# Perfusate metabolites after 4 h versus before normothermic perfusion of warm-ischemic pig kidneys

Before removal, pig kidneys underwent 60 minutes of warm ischemia by clamping of the renal artery and vein. They were then perfused at body temperature with the animal's own whole blood. The baseline sample is the blood perfusate taken before the kidney was connected, so the comparison follows how the circulating blood changes during four hours on the circuit.

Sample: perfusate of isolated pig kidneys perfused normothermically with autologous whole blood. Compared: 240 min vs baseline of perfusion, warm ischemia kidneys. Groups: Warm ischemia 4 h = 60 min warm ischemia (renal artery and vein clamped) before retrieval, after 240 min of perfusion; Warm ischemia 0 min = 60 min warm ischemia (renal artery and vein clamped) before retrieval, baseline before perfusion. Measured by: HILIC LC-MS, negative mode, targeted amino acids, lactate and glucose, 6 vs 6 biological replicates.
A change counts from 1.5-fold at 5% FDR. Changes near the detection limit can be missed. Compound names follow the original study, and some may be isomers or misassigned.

Of 20 compounds compared, 16 were higher and 4 lower in “Warm ischemia 4 h” than in “Warm ischemia 0 min”.

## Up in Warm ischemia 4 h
Serine: 11x; Lactic acid: 9x; Methionine: 8.4x; Glutamic acid: 6.4x; Tyrosine: 6.1x; Alanine: 5.5x; Ornithine: 4.3x; Phenylalanine: 4.3x; Glycine: 4.1x; Threonine: 3.9x; Leucine or Isoleucine: 3.3x; Proline: 3.1x; Tryptophan: 3x; Valine: 2.9x; Asparagine: 2.5x; Lysine: 2.3x.

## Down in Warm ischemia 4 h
Citrulline: 55x; Glutamine: 2.3x; Arginine: 2.1x; Glucose: 1.6x.

Citrulline fell steeply over perfusion, in line with renal uptake of citrulline, and glutamine, arginine and glucose also declined. Lactate and most other amino acids rose. Blood cells and the circuit itself may contribute to these changes alongside the kidney.